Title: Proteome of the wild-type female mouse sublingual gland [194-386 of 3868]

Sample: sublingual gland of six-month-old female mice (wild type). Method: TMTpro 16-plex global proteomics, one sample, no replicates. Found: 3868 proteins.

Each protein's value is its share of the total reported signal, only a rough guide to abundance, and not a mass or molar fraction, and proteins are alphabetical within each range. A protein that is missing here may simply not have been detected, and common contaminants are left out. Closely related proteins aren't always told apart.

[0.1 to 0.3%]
- Atp5pd
- Gsn
- Hnrnpl
- Lta4h
- Rps3
- Selenbp1
- Slc12a2
- Suclg2
- Uggt1

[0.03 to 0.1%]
- Aars1
- Acaa2
- Acadl
- Actr3
- Adh1
- Ahcy
- Ak3
- Akr1a1
- Aldh18a1
- Aldh1l1
- Aldh7a1
- Aldh9a1
- Anxa4
- Ap1b1
- Arf5
- Arhgdib
- Asns
- Asph
- Atp2a2
- Atp5po
- Canx
- Cbr1
- Cct2
- Cct3
- Cct4
- Cct5
- Cct6a
- Cct8
- Ces1c
- Ces1d
- Cgref1
- Ckmt1
- Cmas
- Col1a1
- Col1a2
- Col6a1
- Col6a2
- Cotl1
- Cox5b
- Crip2
- Cst5
- Cyp2f2
- Dars1
- Dcn
- Ddost
- Ddx1
- Ddx39b
- Ddx3x
- Dld
- Dlst
- Dnajc3
- Dnm2
- Eef1b
- Eef1d
- Eif3a
- Eif4a2
- Eif4g1
- Eif5a
- Eppk1
- Ergic1
- Erp44
- Fabp4
- Fkbp2
- Gale
- Ggh
- Glg1
- Glud1
- Gmds
- Gorasp2
- Gstm1
- Gstm2
- Hadhb
- Hexb
- Hk1
- Hnrnpc
- Hnrnpd
- Hnrnph1
- Hpx
- Hsp90aa1
- Idh1
- Idh2
- Igkc
- Ivd
- Kars1
- Khsrp
- Kif5b
- Kng1
- Lama2
- Lamb2
- Lamc1
- Lap3
- Lasp1
- Lgals1
- Lrrc59
- Lum
- Mthfd1
- Mydgf
- Myh14
- Myh4
- Mylk
- Myo1c
- Ndufs1
- Nid1
- Nnt
- Nono
- Oat
- Ogdh
- Oxct1
- Pa2g4
- Padi2
- Pcbp1
- Pck2
- Pdcd6ip
- Pdha1
- Pebp1
- Pgam1
- Pgd
- Pgm1
- Phb1
- Phb2
- Phgdh
- Prdx2
- Prdx5
- Psap
- Pygb
- Rars1
- Rbmxl1
- Rpl10a
- Rpl12
- Rpl13a
- Rpl21
- Rpl23a
- Rpl24
- Rpl37
- Rpl5
- Rpl7
- Rpl7a
- Rpl8
- Rplp0
- Rplp2
- Rpn2
- Rps11
- Rps13
- Rps16
- Rps17
- Rps18
- Rps2
- Rps23
- Rps25
- Rps27a
- Rps3a
- Rps6
- Rps8
- Rps9
- Rtcb
- Samhd1
- Sar1b
- Sars1
- Sdha
- Sdhb
- Septin7
- Sfpq
- Sorbs2
- Srsf1
- Srsf7
- St13
- St3gal1
- St3gal4
- Stt3a
- Suclg1
- Syncrip
- Tars1
- Tgm2
- Tm9sf2
- Tmed10
- Tmed9
- Tpd52
- Tpm2
- Tufm
- Txn
- Uqcrc2
- Vars1
- Vat1
- Ywhaq